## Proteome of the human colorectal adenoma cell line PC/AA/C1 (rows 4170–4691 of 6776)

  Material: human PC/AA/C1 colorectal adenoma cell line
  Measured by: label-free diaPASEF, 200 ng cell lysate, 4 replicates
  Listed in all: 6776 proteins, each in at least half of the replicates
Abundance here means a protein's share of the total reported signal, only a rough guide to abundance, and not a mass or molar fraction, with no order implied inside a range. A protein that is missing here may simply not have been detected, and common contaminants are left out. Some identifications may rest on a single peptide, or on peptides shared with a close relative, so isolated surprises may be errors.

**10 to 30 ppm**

| gene | protein name |
| --- | --- |
| AAAS | Aladin |
| ABHD17B | Alpha/beta hydrolase domain-containing protein 17B |
| ACOX2 | Peroxisomal acyl-coenzyme A oxidase 2 |
| ACTR1A | Alpha-centractin |
| AEBP2 | Zinc finger protein AEBP2 |
| AGFG2 | Arf-GAP domain and FG repeat-containing protein 2 |
| AGL | Glycogen debranching enzyme |
| AGPAT5 | 1-acyl-sn-glycerol-3-phosphate acyltransferase epsilon |
| ALDH16A1 | Aldehyde dehydrogenase family 16 member A1 |
| ALDH4A1 | Delta-1-pyrroline-5-carboxylate dehydrogenase, mitochondrial |
| ALG11 | GDP-Man:Man(3)GlcNAc(2)-PP-Dol alpha-1,2-mannosyltransferase |
| AMOT | Angiomotin |
| AMOTL2 | Angiomotin-like protein 2 |
| AMPD3 | AMP deaminase 3 |
| ANKMY2 | Ankyrin repeat and MYND domain-containing protein 2 |
| ANKRA2 | Ankyrin repeat family A protein 2 |
| ANKRD46 | Ankyrin repeat domain-containing protein 46 |
| ANKS1A | Ankyrin repeat and SAM domain-containing protein 1A |
| ANKZF1 | tRNA endonuclease ANKZF1 |
| AP1G1 | AP-1 complex subunit gamma-1 |
| AP2A2 | AP-2 complex subunit alpha-2 |
| AP2M1 | AP-2 complex subunit mu |
| AP3B1 | AP-3 complex subunit beta-1 |
| AP3S1 | AP-3 complex subunit sigma-1 |
| AREG | Amphiregulin |
| ARHGEF7 | Rho guanine nucleotide exchange factor 7 |
| ARID3B | AT-rich interactive domain-containing protein 3B |
| ARID4B | AT-rich interactive domain-containing protein 4B |
| ARIH1 | E3 ubiquitin-protein ligase ARIH1 |
| ARL6IP1 | ADP-ribosylation factor-like protein 6-interacting protein 1 |
| ARL8A | ADP-ribosylation factor-like protein 8A |
| ASH2L | Set1/Ash2 histone methyltransferase complex subunit ASH2 |
| ATL2 | Atlastin-2 |
| ATL3 | Atlastin-3 |
| ATP2B4 | Plasma membrane calcium-transporting ATPase 4 |
| ATP9A | Probable phospholipid-transporting ATPase IIA |
| ATPAF2 | ATP synthase mitochondrial F1 complex assembly factor 2 |
| ATXN10 | Ataxin-10 |
| BBX | HMG box transcription factor BBX |
| BCL3 | B-cell lymphoma 3 protein |
| BCL6 | B-cell lymphoma 6 protein |
| BCR | Breakpoint cluster region protein |
| BICD2 | Protein bicaudal D homolog 2 |
| BLOC1S6 | Biogenesis of lysosome-related organelles complex 1 subunit 6 |
| BRAT1 | Integrator complex assembly factor BRAT1 |
| BRD7 | Bromodomain-containing protein 7 |
| BUD13 | BUD13 homolog |
| BUD31 | Protein BUD31 homolog |
| C2CD5 | C2 domain-containing protein 5 |
| C6orf89 | Bombesin receptor-activated protein C6orf89 |
| CA2 | Carbonic anhydrase 2 |
| CAB39 | Calcium-binding protein 39 |
| CADM4 | Cell adhesion molecule 4 |
| CAMK2G | Calcium/calmodulin-dependent protein kinase type II subunit gamma |
| CASP7 | Caspase-7 |
| CATIP | Ciliogenesis-associated TTC17-interacting protein |
| CAV2 | Caveolin-2 |
| CC2D1B | Coiled-coil and C2 domain-containing protein 1B |
| CCDC85C | Coiled-coil domain-containing protein 85C |
| CCDC92 | Coiled-coil domain-containing protein 92 |
| CDC42EP3 | Cdc42 effector protein 3 |
| CDC5L | Cell division cycle 5-like protein |
| CDIPT | CDP-diacylglycerol--inositol 3-phosphatidyltransferase |
| CDK5RAP2 | CDK5 regulatory subunit-associated protein 2 |
| CEACAM21 | Cell adhesion molecule CEACAM21 |
| CENPS | Centromere protein S |
| CEP131 | Centrosomal protein of 131 kDa |
| CEP170 | Centrosomal protein of 170 kDa |
| CEP68 | Centrosomal protein of 68 kDa |
| CEP85L | Centrosomal protein of 85 kDa-like |
| CFAP298 | Cilia- and flagella-associated protein 298 |
| CFAP36 | Cilia- and flagella-associated protein 36 |
| CFL2 | Cofilin-2 |
| CHMP2A | Charged multivesicular body protein 2a |
| CISD3 | CDGSH iron-sulfur domain-containing protein 3, mitochondrial |
| CLK4 | Dual specificity protein kinase CLK4 |
| CLRN3 | Clarin-3 |
| CLSPN | Claspin |
| CLTRN | Collectrin |
| CMAS | N-acylneuraminate cytidylyltransferase |
| CNNM3 | Metal transporter CNNM3 |
| CNOT1 | CCR4-NOT transcription complex subunit 1 |
| COASY | Bifunctional coenzyme A synthase |
| COG2 | Conserved oligomeric Golgi complex subunit 2 |
| COG6 | Conserved oligomeric Golgi complex subunit 6 |
| COG7 | Conserved oligomeric Golgi complex subunit 7 |
| COIL | Coilin |
| COL18A1 | Collagen alpha-1(XVIII) chain |
| COPB1 | Coatomer subunit beta |
| COPS7B | COP9 signalosome complex subunit 7b |
| COQ3 | Ubiquinone biosynthesis O-methyltransferase, mitochondrial |
| COX11 | Cytochrome c oxidase assembly protein COX11, mitochondrial |
| CPSF1 | Cleavage and polyadenylation specificity factor subunit 1 |
| CREBBP | CREB-binding protein |
| CRTC3 | CREB-regulated transcription coactivator 3 |
| CRYBG2 | Crystallin beta-gamma domain containing 2 |
| CSNK1G1 | Casein kinase I isoform gamma-1 |
| CSPP1 | Centrosome and spindle pole-associated protein 1 |
| CTBP2 | C-terminal-binding protein 2 |
| CTDSP1 | Carboxy-terminal domain RNA polymerase II polypeptide A small phosphatase 1 |
| CTPS2 | CTP synthase 2 |
| CTU2 | Cytoplasmic tRNA 2-thiolation protein 2 |
| CUL3 | Cullin-3 |
| CUL4A | Cullin-4A |
| CYHR1 |  |
| CYREN | Cell cycle regulator of non-homologous end joining |
| CYTH1 | Cytohesin-1 |
| DBNDD1 | Dysbindin domain-containing protein 1 |
| DBR1 | Lariat debranching enzyme |
| DCBLD1 | Discoidin, CUB and LCCL domain-containing protein 1 |
| DDI2 | Protein DDI1 homolog 2 |
| DDX19A | ATP-dependent RNA helicase DDX19A |
| DDX51 | ATP-dependent RNA helicase DDX51 |
| DDX56 | Probable ATP-dependent RNA helicase DDX56 |
| DECR2 | Peroxisomal 2,4-dienoyl-CoA reductase [(3E)-enoyl-CoA-producing] |
| DENND4C | DENN domain-containing protein 4C |
| DERA | Deoxyribose-phosphate aldolase |
| DHRS1 | Dehydrogenase/reductase SDR family member 1 |
| DHRS11 | Dehydrogenase/reductase SDR family member 11 |
| DHX15 | ATP-dependent RNA helicase DHX15 |
| DHX35 | Probable ATP-dependent RNA helicase DHX35 |
| DIMT1 | Dimethyladenosine transferase |
| DLG3 | Disks large homolog 3 |
| DNAJA4 | DnaJ homolog subfamily A member 4 |
| DNAJC1 | DnaJ homolog subfamily C member 1 |
| DNM3 | Dynamin-3 |
| DNMT1 | DNA (cytosine-5)-methyltransferase 1 |
| DNMT3B | DNA (cytosine-5)-methyltransferase 3B |
| DNTTIP1 | Deoxynucleotidyltransferase terminal-interacting protein 1 |
| ECI2 | Enoyl-CoA delta isomerase 2 |
| EFNA3 | Ephrin-A3 |
| EFR3A | Protein EFR3 homolog A |
| EFTUD2 | 116 kDa U5 small nuclear ribonucleoprotein component |
| EIF2B4 | Translation initiation factor eIF2B subunit delta |
| EMC3 | ER membrane protein complex subunit 3 |
| EMG1 | Ribosomal RNA small subunit methyltransferase NEP1 |
| EML2 | Echinoderm microtubule-associated protein-like 2 |
| ENPP5 | Ectonucleotide pyrophosphatase/phosphodiesterase family member 5 |
| EPHX1 | Epoxide hydrolase 1 |
| EPHX2 | Bifunctional epoxide hydrolase 2 |
| ERCC6 | Chimeric ERCC6-PGBD3 protein |
| ESPN | Espin |
| EXOC3 | Exocyst complex component 3 |
| EXOC6 | Exocyst complex component 6 |
| EXOC6B | Exocyst complex component 6B |
| EXOC7 | Exocyst complex component 7 |
| EXOSC3 | Exosome complex component RRP40 |
| EXOSC7 | Exosome complex component RRP42 |
| EYA4/EYA1 | Protein phosphatase EYA4 |
| FAAH | Fatty-acid amide hydrolase 1 |
| FAF1 | FAS-associated factor 1 |
| FAH | Fumarylacetoacetase |
| FAM241B | Protein FAM241B |
| FAM50A | Protein FAM50A |
| FAM76B | Protein FAM76B |
| FAM83G | Protein FAM83G |
| FAM91A1 | Protein FAM91A1 |
| FBP1 | Fructose-1,6-bisphosphatase 1 |
| FCHO2 | F-BAR domain only protein 2 |
| FGD4 | FYVE, RhoGEF and PH domain-containing protein 4 |
| FKBP5 | Peptidyl-prolyl cis-trans isomerase FKBP5 |
| FOXC1 | Forkhead box protein C1 |
| FOXRED1 | FAD-dependent oxidoreductase domain-containing protein 1 |
| FTSJ3 | pre-rRNA 2'-O-ribose RNA methyltransferase FTSJ3 |
| FUT3 | 3-galactosyl-N-acetylglucosaminide 4-alpha-L-fucosyltransferase FUT3 |
| FUT4 | Alpha-(1,3)-fucosyltransferase 4 |
| FUT6 | 4-galactosyl-N-acetylglucosaminide 3-alpha-L-fucosyltransferase FUT6 |
| GALNT6 | Polypeptide N-acetylgalactosaminyltransferase 6 |
| GBP2 | Guanylate-binding protein 2 |
| GEMIN5 | Gem-associated protein 5 |
| GHDC | GH3 domain-containing protein |
| GLDC | Glycine dehydrogenase (decarboxylating), mitochondrial |
| GLE1 | mRNA export factor GLE1 |
| GLOD5 | Glyoxalase domain-containing protein 5 |
| GLYCTK | Glycerate kinase |
| GNAI1 | Guanine nucleotide-binding protein G(i) subunit alpha-1 |
| GNPNAT1 | Glucosamine 6-phosphate N-acetyltransferase |
| GOLGA8O/GOLGA8N/GOLGA8R | Golgin subfamily A member 8O |
| GPATCH4 | G patch domain-containing protein 4 |
| GPD1L | Glycerol-3-phosphate dehydrogenase 1-like protein |
| GPT2 | Alanine aminotransferase 2 |
| GTPBP3 | 5-taurinomethyluridine-[tRNA] synthase subunit GTPB3, mitochondrial |
| H6PD | GDH/6PGL endoplasmic bifunctional protein |
| HEATR3 | HEAT repeat-containing protein 3 |
| HEMK2 | Methyltransferase HEMK2 |
| HERC2 | E3 ubiquitin-protein ligase HERC2 |
| HES1 | Transcription factor HES-1 |
| HMBS | Porphobilinogen deaminase |
| HMGCS1 | Hydroxymethylglutaryl-CoA synthase, cytoplasmic |
| HMOX1 | Heme oxygenase 1 |
| HNMT | Histamine N-methyltransferase |
| HOOK2 | Protein Hook homolog 2 |
| HSD17B11 | Estradiol 17-beta-dehydrogenase 11 |
| HSPBP1 | Hsp70-binding protein 1 |
| IAH1 | Isoamyl acetate-hydrolyzing esterase 1 homolog |
| IARS |  |
| IFT46 | Intraflagellar transport protein 46 homolog |
| IGF1R | Insulin-like growth factor 1 receptor |
| IKBIP | Inhibitor of nuclear factor kappa-B kinase-interacting protein |
| IL1RAP | Interleukin-1 receptor accessory protein |
| IL6ST | Interleukin-6 receptor subunit beta |
| ING4 | Inhibitor of growth protein 4 |
| INPP1 | Inositol polyphosphate 1-phosphatase |
| INPP5D | Phosphatidylinositol 3,4,5-trisphosphate 5-phosphatase 1 |
| INPPL1 | Phosphatidylinositol 3,4,5-trisphosphate 5-phosphatase 2 |
| INS | Insulin |
| INTS13 | Integrator complex subunit 13 |
| INTS5 | Integrator complex subunit 5 |
| IREB2 | Iron-responsive element-binding protein 2 |
| IRF9 | Interferon regulatory factor 9 |
| ISYNA1 | Inositol-3-phosphate synthase 1 |
| ITPR3 | Inositol 1,4,5-trisphosphate-gated calcium channel ITPR3 |
| ITSN2 | Intersectin-2 |
| JOSD2 | Josephin-2 |
| JPH1 | Junctophilin-1 |
| KCTD5 | BTB/POZ domain-containing protein KCTD5 |
| KIDINS220 | Kinase D-interacting substrate of 220 kDa |
| KIF13B | Kinesin-like protein KIF13B |
| KLF16 | Krueppel-like factor 16 |
| KPNA7 | Importin subunit alpha-8 |
| LANCL2 | LanC-like protein 2 |
| LCP2 | Lymphocyte cytosolic protein 2 |
| LIAT1 | Protein LIAT1 |
| LIF | Leukemia inhibitory factor |
| LPCAT4 | Lysophospholipid acyltransferase LPCAT4 |
| LRATD2 | Protein LRATD2 |
| LRBA | Lipopolysaccharide-responsive and beige-like anchor protein |
| LRP10 | Low-density lipoprotein receptor-related protein 10 |
| LRRC66 | Leucine-rich repeat-containing protein 66 |
| LSG1 | Large subunit GTPase 1 homolog |
| LYSMD2 | LysM and putative peptidoglycan-binding domain-containing protein 2 |
| MACF1 | Microtubule-actin cross-linking factor 1, isoforms 1/2/3/4/5 |
| MACO1 | Macoilin |
| MACROH2A2 | Core histone macro-H2A.2 |
| MAML1 | Mastermind-like protein 1 |
| MAP1S | Microtubule-associated protein 1S |
| MAP2K1 | Dual specificity mitogen-activated protein kinase kinase 1 |
| MAP2K2 | Dual specificity mitogen-activated protein kinase kinase 2 |
| MAP2K3 | Dual specificity mitogen-activated protein kinase kinase 3 |
| MARK2 | Serine/threonine-protein kinase MARK2 |
| MARS2 | Methionine--tRNA ligase, mitochondrial |
| MARVELD2 | MARVEL domain-containing protein 2 |
| MBNL2 | Muscleblind-like protein 2 |
| MCAT | Malonyl-CoA-acyl carrier protein transacylase, mitochondrial |
| MCM7 | DNA replication licensing factor MCM7 |
| MCU | Calcium uniporter protein, mitochondrial |
| MDK | Midkine |
| MEAK7 | MTOR-associated protein MEAK7 |
| MEMO1 | Protein MEMO1 |
| MEP1A | Meprin A subunit alpha |
| METAP2 | Methionine aminopeptidase 2 |
| MEX3D | RNA-binding protein MEX3D |
| MFSD1 | Lysosomal dipeptide transporter MFSD1 |
| MFSD4B | Sodium-dependent glucose transporter 1 |
| MGAT1 | Alpha-1,3-mannosyl-glycoprotein 2-beta-N-acetylglucosaminyltransferase |
| MGAT2 | Alpha-1,6-mannosyl-glycoprotein 2-beta-N-acetylglucosaminyltransferase |
| MICA | MHC class I polypeptide-related sequence A |
| MICAL2 | [F-actin]-monooxygenase MICAL2 |
| MICU1 | Calcium uptake protein 1, mitochondrial |
| MIER2 | Mesoderm induction early response protein 2 |
| MINDY1 | Ubiquitin carboxyl-terminal hydrolase MINDY-1 |
| MKRN2 | E3 ubiquitin-protein ligase makorin-2 |
| MLF2 | Myeloid leukemia factor 2 |
| MLX | Max-like protein X |
| MLYCD | Malonyl-CoA decarboxylase, mitochondrial |
| MNS1 | Meiosis-specific nuclear structural protein 1 |
| MOB1B | MOB kinase activator 1B |
| MORC3 | MORC family CW-type zinc finger protein 3 |
| MOSPD2 | Motile sperm domain-containing protein 2 |
| MRPL2 | Large ribosomal subunit protein uL2m |
| MRPL51 | Large ribosomal subunit protein mL51 |
| MRPS14 | Small ribosomal subunit protein uS14m |
| MRPS30 | Large ribosomal subunit protein mL65 |
| MRTO4 | mRNA turnover protein 4 homolog |
| MSH6 | DNA mismatch repair protein Msh6 |
| MSMO1 | Methylsterol monooxygenase 1 |
| MSTO1 | Protein misato homolog 1 |
| MTA2 | Metastasis-associated protein MTA2 |
| MTFMT | Methionyl-tRNA formyltransferase, mitochondrial |
| MTFP1 | Mitochondrial fission process protein 1 |
| MTFR1 | Mitochondrial fission regulator 1 |
| MTUS1 | Microtubule-associated tumor suppressor 1 |
| MUC17 | Mucin-17 |
| MUC20 | Mucin-20 |
| MUCL1 | Mucin-like protein 1 |
| MVD | Diphosphomevalonate decarboxylase |
| MYH10 | Myosin-10 |
| MYO1A | Unconventional myosin-Ia |
| MYO5C | Unconventional myosin-Vc |
| N4BP2L2 | NEDD4-binding protein 2-like 2 |
| NAA15 | N-alpha-acetyltransferase 15, NatA auxiliary subunit |
| NAALADL2 | Inactive N-acetylated-alpha-linked acidic dipeptidase-like protein 2 |
| NADK2 | NAD kinase 2, mitochondrial |
| NBL1 | Neuroblastoma suppressor of tumorigenicity 1 |
| NCBP2AS2 | Protein NCBP2AS2 |
| NCOA4 | Nuclear receptor coactivator 4 |
| NDUFAF7 | Protein arginine methyltransferase NDUFAF7, mitochondrial |
| NECTIN1 | Nectin-1 |
| NELFB | Negative elongation factor B |
| NFKBIA | NF-kappa-B inhibitor alpha |
| NFX1 | Transcriptional repressor NF-X1 |
| NGFR | Tumor necrosis factor receptor superfamily member 16 |
| NIPBL | Nipped-B-like protein |
| NKD2 | Protein naked cuticle homolog 2 |
| NMNAT1 | Nicotinamide/nicotinic acid mononucleotide adenylyltransferase 1 |
| NOP14 | Nucleolar protein 14 |
| NOXO1 | NADPH oxidase organizer 1 |
| NPDC1 | Neural proliferation differentiation and control protein 1 |
| NR2C2 | Nuclear receptor subfamily 2 group C member 2 |
| NRP2 | Neuropilin-2 |
| NSUN4 | 5-cytosine rRNA methyltransferase NSUN4 |
| NT5C2 | Cytosolic purine 5'-nucleotidase |
| NT5DC1 | 5'-nucleotidase domain-containing protein 1 |
| NUDT1 | Oxidized purine nucleoside triphosphate hydrolase |
| OAS3 | 2'-5'-oligoadenylate synthase 3 |
| OMA1 | Metalloendopeptidase OMA1, mitochondrial |
| OSBP | Oxysterol-binding protein 1 |
| OSBPL3 | Oxysterol-binding protein-related protein 3 |
| OTULIN | Ubiquitin thioesterase otulin |
| OXR1 | Oxidation resistance protein 1 |
| P2RX4 | P2X purinoceptor 4 |
| PAAF1 | Proteasomal ATPase-associated factor 1 |
| PALS2 | Protein PALS2 |
| PAPSS1 | Bifunctional 3'-phosphoadenosine 5'-phosphosulfate synthase 1 |
| PARS2 | Probable proline--tRNA ligase, mitochondrial |
| PAX1 | Paired box protein Pax-1 |
| PCP4 | Calmodulin regulator protein PCP4 |
| PDK3 | [Pyruvate dehydrogenase (acetyl-transferring)] kinase isozyme 3, mitochondrial |
| PFAS | Phosphoribosylformylglycinamidine synthase |
| PFKFB2 | 6-phosphofructo-2-kinase/fructose-2,6-bisphosphatase 2 |
| PFKL | ATP-dependent 6-phosphofructokinase, liver type |
| PHYH | Phytanoyl-CoA dioxygenase, peroxisomal |
| PHYKPL | 5-phosphohydroxy-L-lysine phospho-lyase |
| PIEZO1 | Piezo-type mechanosensitive ion channel component 1 |
| PIP4K2C | Phosphatidylinositol 5-phosphate 4-kinase type-2 gamma |
| PITHD1 | PITH domain-containing protein 1 |
| PLCB3 | 1-phosphatidylinositol 4,5-bisphosphate phosphodiesterase beta-3 |
| PLEKHA7 | Pleckstrin homology domain-containing family A member 7 |
| PLEKHF2 | Pleckstrin homology domain-containing family F member 2 |
| PLOD1 | Procollagen-lysine,2-oxoglutarate 5-dioxygenase 1 |
| PLOD2 | Procollagen-lysine,2-oxoglutarate 5-dioxygenase 2 |
| PLPP2 | Phospholipid phosphatase 2 |
| PLXNA1 | Plexin-A1 |
| PLXNB1 | Plexin-B1 |
| PMEPA1 | Protein TMEPAI |
| PNPT1 | Polyribonucleotide nucleotidyltransferase 1, mitochondrial |
| POLR3F | DNA-directed RNA polymerase III subunit RPC6 |
| PPFIA1 | Liprin-alpha-1 |
| PPM1H | Protein phosphatase 1H |
| PPP1R16A | Protein phosphatase 1 regulatory subunit 16A |
| PPP5C | Serine/threonine-protein phosphatase 5 |
| PPP6C | Serine/threonine-protein phosphatase 6 catalytic subunit |
| PPP6R2 | Serine/threonine-protein phosphatase 6 regulatory subunit 2 |
| PPP6R3 | Serine/threonine-protein phosphatase 6 regulatory subunit 3 |
| PRELID3B | PRELI domain containing protein 3B |
| PRG4 | Proteoglycan 4 |
| PRKAB1 | 5'-AMP-activated protein kinase subunit beta-1 |
| PRRG1 | Transmembrane gamma-carboxyglutamic acid protein 1 |
| PRSS22 | Brain-specific serine protease 4 |
| PUM3 | Pumilio homolog 3 |
| PUS7 | Pseudouridylate synthase 7 homolog |
| R3HDM1 | R3H domain-containing protein 1 |
| RAB24 | Ras-related protein Rab-24 |
| RAB3GAP1 | Rab3 GTPase-activating protein catalytic subunit |
| RAB43 | Ras-related protein Rab-43 |
| RAD50 | DNA repair protein RAD50 |
| RAP1GDS1 | Rap1 GTPase-GDP dissociation stimulator 1 |
| RAP2A | Ras-related protein Rap-2a |
| RBBP5 | Retinoblastoma-binding protein 5 |
| RBM4 | RNA-binding protein 4 |
| RBM5 | RNA-binding protein 5 |
| RECQL5 | ATP-dependent DNA helicase Q5 |
| RELA | Transcription factor p65 |
| RELCH | RAB11-binding protein RELCH |
| RETREG3 | Reticulophagy regulator 3 |
| RHBDD1 | Rhomboid-related protein 4 |
| RHOT1 | Mitochondrial Rho GTPase 1 |
| RILP | Rab-interacting lysosomal protein |
| RIOK3 | Serine/threonine-protein kinase RIO3 |
| RNF141 | RING finger protein 141 |
| RNF185 | E3 ubiquitin-protein ligase RNF185 |
| RNF213 | E3 ubiquitin-protein ligase RNF213 |
| RNF41 | E3 ubiquitin-protein ligase NRDP1 |
| RNMT | mRNA cap guanine-N(7) methyltransferase |
| RNPC3 | RNA-binding region-containing protein 3 |
| RPAIN | RPA-interacting protein |
| RPAP3 | RNA polymerase II-associated protein 3 |
| RPL37A | Large ribosomal subunit protein eL43 |
| RPUSD2 | Pseudouridylate synthase RPUSD2 |
| RSL1D1 | Ribosomal L1 domain-containing protein 1 |
| RSRC1 | Serine/Arginine-related protein 53 |
| RUSF1 | RUS family member 1 |
| SAMD12 | Sterile alpha motif domain-containing protein 12 |
| SASS6 | Spindle assembly abnormal protein 6 homolog |
| SBF1 | Myotubularin-related protein 5 |
| SCAF1 | Splicing factor, arginine/serine-rich 19 |
| SCIN | Scinderin |
| SCNM1 | Sodium channel modifier 1 |
| SDF2 | Stromal cell-derived factor 2 |
| SEC23A | Protein transport protein Sec23A |
| SELENOM | Selenoprotein M |
| SEMA3B | Semaphorin-3B |
| SEPTIN10 | Septin-10 |
| SERPINB9 | Serpin B9 |
| SGTB | Small glutamine-rich tetratricopeptide repeat-containing protein beta |
| SIPA1L1 | Signal-induced proliferation-associated 1-like protein 1 |
| SLC25A12 | Electrogenic aspartate/glutamate antiporter SLC25A12, mitochondrial |
| SLC25A46 | Mitochondrial outer membrane protein SLC25A46 |
| SLC29A1 | Equilibrative nucleoside transporter 1 |
| SLC2A8 | Solute carrier family 2, facilitated glucose transporter member 8 |
| SLC33A1 | Acetyl-coenzyme A transporter 1 |
| SLC35F6 | Solute carrier family 35 member F6 |
| SLC44A3 | Choline transporter-like protein 3 |
| SLC5A1 | Sodium/glucose cotransporter 1 |
| SLC5A3 | Sodium/myo-inositol cotransporter |
| SLC6A9 | Sodium- and chloride-dependent glycine transporter 1 |
| SLC9A8 | Sodium/hydrogen exchanger 8 |
| SMAD2 | Mothers against decapentaplegic homolog 2 |
| SMARCA5 | SWI/SNF-related matrix-associated actin-dependent regulator of chromatin subfamily A member 5 |
| SMC1A | Structural maintenance of chromosomes protein 1A |
| SMC3 | Structural maintenance of chromosomes protein 3 |
| SMIM14 | Small integral membrane protein 14 |
| SMUG1 | Single-strand selective monofunctional uracil DNA glycosylase |
| SNAPC2 | snRNA-activating protein complex subunit 2 |
| SNX27 | Sorting nexin-27 |
| SPATA33 | Spermatogenesis-associated protein 33 |
| SPC25 | Kinetochore protein Spc25 |
| SPDL1 | Protein Spindly |
| SPECC1L | Cytospin-A |
| SPOUT1 | 28S rRNA (uridine-N(3))-methyltransferase |
| SPRYD7 | SPRY domain-containing protein 7 |
| SPTLC1 | Serine palmitoyltransferase 1 |
| SREBF2 | Sterol regulatory element-binding protein 2 |
| SRP54 | Signal recognition particle subunit SRP54 |
| SSH3 | Protein phosphatase Slingshot homolog 3 |
| ST3GAL2 | CMP-N-acetylneuraminate-beta-galactosamide-alpha-2,3-sialyltransferase 2 |
| STARD3NL | STARD3 N-terminal-like protein |
| STING1 | Stimulator of interferon genes protein |
| STK11IP | Serine/threonine-protein kinase 11-interacting protein |
| STX18 | Syntaxin-18 |
| STXBP4 | Syntaxin-binding protein 4 |
| STXBP5 | Syntaxin-binding protein 5 |
| SUSD6 | Sushi domain-containing protein 6 |
| SVBP | Small vasohibin-binding protein |
| SWSAP1 | ATPase SWSAP1 |
| TAB3 | TGF-beta-activated kinase 1 and MAP3K7-binding protein 3 |
| TAF4 | Transcription initiation factor TFIID subunit 4 |
| TANC1 | Protein TANC1 |
| TAOK3 | Serine/threonine-protein kinase TAO3 |
| TAP2 | Antigen peptide transporter 2 |
| TARBP2 | RISC-loading complex subunit TARBP2 |
| TATDN1 | Deoxyribonuclease TATDN1 |
| TBX3 | T-box transcription factor TBX3 |
| THEM6 | Protein THEM6 |
| THOC3 | THO complex subunit 3 |
| THOC6 | THO complex subunit 6 |
| TMA16 | Translation machinery-associated protein 16 |
| TMED2 | Transmembrane emp24 domain-containing protein 2 |
| TMED8 | Protein TMED8 |
| TMEM102 | Transmembrane protein 102 |
| TMEM54 | Transmembrane protein 54 |
| TMPRSS4 | Transmembrane protease serine 4 |
| TNIK | TRAF2 and NCK-interacting protein kinase |
| TNK2 | Activated CDC42 kinase 1 |
| TNS3 | Tensin-3 |
| TOP2A | DNA topoisomerase 2-alpha |
| TOR4A | Torsin-4A |
| TOX3 | TOX high mobility group box family member 3 |
| TP53BP2 | Apoptosis-stimulating of p53 protein 2 |
| TP53I3 | Quinone oxidoreductase PIG3 |
| TPX2 | Targeting protein for Xklp2 |
| TRAPPC6B | Trafficking protein particle complex subunit 6B |
| TSC22D2 | TSC22 domain family protein 2 |
| TSEN15 | tRNA-splicing endonuclease subunit Sen15 |
| TSEN34 | tRNA-splicing endonuclease subunit Sen34 |
| TSN | Translin |
| TTC12 | Tetratricopeptide repeat protein 12 |
| TTC38 | Tetratricopeptide repeat protein 38 |
| TTC9 | Tetratricopeptide repeat protein 9A |
| TUBB3 | Tubulin beta-3 chain |
| TWF1 | Twinfilin-1 |
| TXNL4B | Thioredoxin-like protein 4B |
| TYMS | Thymidylate synthase |
| UBE2F | NEDD8-conjugating enzyme UBE2F |
| UBIAD1 | UbiA prenyltransferase domain-containing protein 1 |
| UBLCP1 | Ubiquitin-like domain-containing CTD phosphatase 1 |
| UBTF | Nucleolar transcription factor 1 |
| UPF2 | Regulator of nonsense transcripts 2 |
| UPF3A | Regulator of nonsense transcripts 3A |
| UPF3B | Regulator of nonsense transcripts 3B |
| USP11 | Ubiquitin carboxyl-terminal hydrolase 11 |
| USP7 | Ubiquitin carboxyl-terminal hydrolase 7 |
| USP8 | Ubiquitin carboxyl-terminal hydrolase 8 |
| UXT | Protein UXT |
| VIPR1 | Vasoactive intestinal polypeptide receptor 1 |
| VIRMA | Protein virilizer homolog |
| VKORC1 | Vitamin K epoxide reductase complex subunit 1 |
| VPS45 | Vacuolar protein sorting-associated protein 45 |
| VPS52 | Vacuolar protein sorting-associated protein 52 homolog |
| VRK1 | Serine/threonine-protein kinase VRK1 |
| VSIR | V-type immunoglobulin domain-containing suppressor of T-cell activation |
| WARS2 | Tryptophan--tRNA ligase, mitochondrial |
| WASHC5 | WASH complex subunit 5 |
| WDR26 | WD repeat-containing protein 26 |
| WDR36 | WD repeat-containing protein 36 |
| WDR82 | WD repeat-containing protein 82 |
| WNK2 | Serine/threonine-protein kinase WNK2 |
| YME1L1 | ATP-dependent zinc metalloprotease YME1L1 |
| ZBTB43 | Zinc finger and BTB domain-containing protein 43 |
| ZC3H11A | Zinc finger CCCH domain-containing protein 11A |
| ZC3HC1 | Zinc finger C3HC-type protein 1 |
| ZDHHC13 | Palmitoyltransferase ZDHHC13 |
| ZFPM1 | Zinc finger protein ZFPM1 |
| ZGPAT | Zinc finger CCCH-type with G patch domain-containing protein |
| ZNF195 | Zinc finger protein 195 |
| ZNF217 | Zinc finger protein 217 |
| ZNF532 | Zinc finger protein 532 |
| ZNF622 | Cytoplasmic 60S subunit biogenesis factor ZNF622 |
| ZNF629 | Zinc finger protein 629 |
| ZNF738 | Zinc finger protein 738 |
| ZNHIT6 | Box C/D snoRNA protein 1 |
| ZNRF1 | E3 ubiquitin-protein ligase ZNRF1 |